## PI 16:1_18:1

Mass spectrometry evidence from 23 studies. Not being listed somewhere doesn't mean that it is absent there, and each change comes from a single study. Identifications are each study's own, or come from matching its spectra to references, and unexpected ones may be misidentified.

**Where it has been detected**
MDA-MB-231 cells (Homo sapiens): 2 studies
Abram cells (Canis lupus familiaris): 1 study
Angus cells (Canis lupus familiaris): 1 study
Bliley cells (Canis lupus familiaris): 1 study
C2 cells (Canis lupus familiaris): 1 study
CML10C2 cells (Canis lupus familiaris): 1 study
CML6M cells (Canis lupus familiaris): 1 study
CMT12 cells (Canis lupus familiaris): 1 study
CMT27 cells (Canis lupus familiaris): 1 study
CTAC cells (Canis lupus familiaris): 1 study
Cindy-HSA cells (Canis lupus familiaris): 1 study
D17 cells (Canis lupus familiaris): 1 study
DH82 cells (Canis lupus familiaris): 1 study
Den-HSA cells (Canis lupus familiaris): 1 study
Gracie cells (Canis lupus familiaris): 1 study
HMPOS cells (Canis lupus familiaris): 1 study
Jones cells (Canis lupus familiaris): 1 study
Kinsey cells (Canis lupus familiaris): 1 study
McKinley cells (Canis lupus familiaris): 1 study
Moresco cells (Canis lupus familiaris): 1 study
Nike cells (Canis lupus familiaris): 1 study
OS24 cells (Canis lupus familiaris): 1 study
OSA8 cells (Canis lupus familiaris): 1 study
PARKS cells (Canis lupus familiaris): 1 study
SB cells (Canis lupus familiaris): 1 study
STSA-1 cells (Canis lupus familiaris): 1 study
Tyler1 cells (Canis lupus familiaris): 1 study
Tyler2 cells (Canis lupus familiaris): 1 study
Yamane cells (Canis lupus familiaris): 1 study
skeletal muscle (Danio rerio): 1 study
HEK293 cells (Homo sapiens): 1 study
K562 cells (Homo sapiens): 1 study
tongue (Homo sapiens): 1 study
subcutaneous adipose tissue (Homo sapiens): 1 study
visceral adipose tissue (Homo sapiens): 1 study
blood plasma (Homo sapiens): 1 study
A375 cells (Homo sapiens): 1 study
A549 cells (Homo sapiens): 1 study
A549 cells (Homo sapiens with Rickettsia parkeri): 1 study
HCT116 spheroids (Homo sapiens): 1 study
HT-29 spheroids (Homo sapiens): 1 study
MIA PaCa-2 cells (Homo sapiens): 1 study
blood (Homo sapiens): 1 study
RCC4 cells (Homo sapiens): 1 study
dorsolateral prefrontal cortex (Homo sapiens): 1 study
adipocyte spheroids (Homo sapiens): 1 study
glioblastoma stem cells (Homo sapiens): 1 study
C2C12 cells (Mus musculus): 1 study
NIH-3T3 cells (Mus musculus): 1 study
white adipose tissue (Mus musculus): 1 study
liver (Mus musculus): 1 study
skeletal muscle (Mus musculus): 1 study
skin (Mus musculus): 1 study
KPC cells (Mus musculus): 1 study
CD8+ T cells (Mus musculus): 1 study
spleen (Myotis lucifugus): 1 study
spleen (Myotis lucifugus with Pseudogymnoascus destructans): 1 study
white adipose tissue (Myotis lucifugus): 1 study

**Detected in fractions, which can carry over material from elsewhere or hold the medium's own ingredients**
SK-MEL-28 cells, extracellular vesicles (Homo sapiens): 1 study

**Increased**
1 µM forskolin (3 h, lipolysis) vs DMSO control [TERT-hWA adipocyte spheroids]: 1.8× (n=3)
cerulenin (IC50, 48 h) vs control [human HCT 116 colorectal cancer spheroids]: 2.2× (n=5)
Zeb1 stable knockdown vs shCtrl control [human MDA-MB-231 breast cancer cells]: 12× (n=9)
TNFα (6 h) vs DMSO vehicle [mouse NIH-3T3 fibroblasts]: 1.8× (n=3)
valinomycin (6 h) vs DMSO vehicle [mouse NIH-3T3 fibroblasts]: 2.5× (n=3)
thapsigargin (6 h) vs DMSO vehicle [mouse NIH-3T3 fibroblasts]: 2.8× (n=3)
thapsigargin (24 h) vs DMSO vehicle [mouse NIH-3T3 fibroblasts]: 1.6× (n=3)

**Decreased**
ranolazine vs no ranolazine, in vemurafenib-resistant cells [human A375 melanoma cells]: 2.4× (n=4)
1000 nM methotrexate (24 h) vs vehicle [human K562 cells]: 2.8× (n=10)
Scd1-defective (Scd1 ab-2J) vs wild type [liver of 6-week-old male C57BL/6J mice]: 27× (n=5)
serum-free medium (24 h) vs DMSO vehicle in serum-containing medium [mouse NIH-3T3 fibroblasts]: 1.6× (n=3)
staurosporine (24 h) vs DMSO vehicle [mouse NIH-3T3 fibroblasts]: 2.6× (n=3)
cycloheximide (24 h) vs DMSO vehicle [mouse NIH-3T3 fibroblasts]: 2.1× (n=3)
serum-free medium (48 h) vs DMSO vehicle in serum-containing medium [mouse NIH-3T3 fibroblasts]: 2.9× (n=3); this study has 5 more such comparisons
Scd1-defective (Scd1 ab-2J) vs wild type [hind leg skeletal muscle of 6-week-old male C57BL/6J mice]: 4.1× (n=5)
Scd1-defective (Scd1 ab-2J) vs wild type [skin of 6-week-old male C57BL/6J mice]: 13× (n=5)
obese vs lean, subcutaneous depot [subcutaneous white adipose tissue pools from humans]: 7.1× (n=3)
Scd1-defective (Scd1 ab-2J) vs wild type [white abdominal fat of 6-week-old male C57BL/6J mice]: 8.1× (n=5)